Title: PPA1, Soluble inorganic pyrophosphatase 1 in Arabidopsis thaliana

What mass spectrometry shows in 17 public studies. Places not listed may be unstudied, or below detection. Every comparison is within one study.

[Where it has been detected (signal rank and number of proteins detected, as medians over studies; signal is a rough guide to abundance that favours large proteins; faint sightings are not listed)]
- whole plant	no. 900 of 4900 (3 studies, 790 to 3200)
- root	no. 1300 of 6100 (4 studies, 440 to 4600)
- leaf	no. 1300 of 3000 (5 studies, 500 to 1800)
- seed	no. 1700 of 4600 (2 studies, 870 to 2600)
- seedling (Arabidopsis thaliana with Actinacidiphila cocklensis)	no. 1500 of 2400 (1 study)
- seedling (Arabidopsis thaliana with Actinacidiphila bryophytorum)	no. 1500 of 2400 (1 study)
- shoot	no. 2200 of 4800 (2 studies, 1900 to 2600)

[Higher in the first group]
- 72 h vs 48 h after imbibition [seeds of Arabidopsis thaliana Col-0]: 8.4-fold (n=3)

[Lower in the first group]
- carbon starvation vs control with carbon, in atg8 nine-gene mutant [Arabidopsis thaliana plants]: 1.5-fold (n=4)

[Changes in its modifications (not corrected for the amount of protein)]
- K6 ubiquitination (K-ε-GG) (Q93V56): dexamethasone (10 µM, 6 h, VND7 induction) vs mock, in VND7-VP16-GR line [10-day-old Arabidopsis thaliana seedlings]: 2-fold higher (n=4)